Title: rcn1, Reticulocalbin 1, EF-hand calcium-binding domain in Danio rerio

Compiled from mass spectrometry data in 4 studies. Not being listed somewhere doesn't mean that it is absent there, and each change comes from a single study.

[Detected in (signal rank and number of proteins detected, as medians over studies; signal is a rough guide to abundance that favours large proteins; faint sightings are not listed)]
- larval trunk [no. 1900 of 5700 (1 study)]
- PAC2 cells [no. 3100 of 6400 (1 study)]
- larva [no. 3500 of 6000 (1 study)]
- sperm [no. 3200 of 4700 (1 study)]